**Anthranilate synthase component 2 (trpG) in Pseudomonas aeruginosa [P20576]**

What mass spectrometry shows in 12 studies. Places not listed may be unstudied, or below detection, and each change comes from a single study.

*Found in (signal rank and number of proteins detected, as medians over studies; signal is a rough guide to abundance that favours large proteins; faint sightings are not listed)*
cultured cells — no. 1300 of 3100 (10 studies, middle half 1200 to 1600)
cultured cells (Pseudomonas aeruginosa with Pseudomonas phage phiKZ) — no. 1700 of 3300 (1 study)
intracellular in epithelial cells (Pseudomonas aeruginosa with Homo sapiens) — no. 2300 of 4200 (1 study)

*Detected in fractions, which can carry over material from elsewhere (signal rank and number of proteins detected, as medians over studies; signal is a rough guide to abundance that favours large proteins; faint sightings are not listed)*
cultured cells, soluble fraction — no. 630 of 2200 (1 study)

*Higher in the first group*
Pseudomonas aeruginosa cultured in LB medium to early stationary phase; oxaborole-resistant mutant 5 vs wild type: 2.2-fold (n=4)
Pseudomonas aeruginosa cultured in LB medium to early stationary phase; oxaborole-resistant mutant 7 vs wild type: 2.3-fold (n=4)
Pseudomonas aeruginosa cultured in LB medium to early stationary phase; oxaborole-resistant mutant 10 vs wild type: 3-fold (n=4)
Pseudomonas aeruginosa cultured in LB medium to early stationary phase; oxaborole-resistant mutant 11 vs wild type: 3.2-fold (n=4)
Pseudomonas aeruginosa UCBPP-PA14 cells in MOPS minimal medium; nutrient-replete growth vs 48 h nitrogen starvation: 2.7-fold (n=4)

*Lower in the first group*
Pseudomonas aeruginosa clinical isolate LESB58 grown in cation-adjusted Mueller-Hinton broth; piperacillin (4 h) vs untreated 4 h control: 1.5-fold (n=4)